Title: Aif1l – Allograft inflammatory factor 1-like, Rattus norvegicus

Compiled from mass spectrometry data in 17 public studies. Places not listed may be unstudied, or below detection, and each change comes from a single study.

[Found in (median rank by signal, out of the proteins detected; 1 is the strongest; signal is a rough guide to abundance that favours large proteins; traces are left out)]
glomerulus — no. 300 of 6200 (1 study)
kidney tubules — no. 860 of 5900 (1 study)
kidney — no. 1000 of 6200 (4 studies, 910 to 2100)
primitive heart tube — no. 2200 of 7100 (1 study)
trigeminal ganglion — no. 1900 of 4800 (1 study)
cochlea — no. 1400 of 2000 (1 study)
ovary — no. 1600 of 2400 (1 study)
cardiomyocytes — no. 2300 of 4700 (2 studies, 1400 to 3100)
heart primordium — no. 3100 of 7200 (1 study)
heart — no. 2900 of 4600 (1 study)
right atrium — no. 3600 of 5700 (1 study)
bone marrow mesenchymal stromal cells — no. 4100 of 7300 (1 study)
left atrium — no. 3700 of 5600 (1 study)
spinal cord — no. 4100 of 6700 (2 studies, 3300 to 4900)

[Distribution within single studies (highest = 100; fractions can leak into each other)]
kidney 100, testis 6, lung 1

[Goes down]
doxorubicin vs vehicle control — primary cardiomyocytes isolated from female postnatal day 2 rat hearts — 4x (n=6)
3 days of differentiation vs undifferentiated myoblasts — membrane-enriched fraction of rat L6 myoblast cell line differentiated into myotubes — 1.3x (n=3)

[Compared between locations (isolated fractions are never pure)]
kidney vs liver — Rattus norvegicus — quantified only in kidney (n=3)
tubules vs glomeruli, after ex vivo perifusion — Rattus norvegicus — 3.6x lower (n=3)
lung vs kidney — Rattus norvegicus — 80x lower (n=4)
right atrium vs right ventricle — heart tissue of rats — 2.4x higher (n=3)
testis vs kidney — Rattus norvegicus — 17x lower (n=4)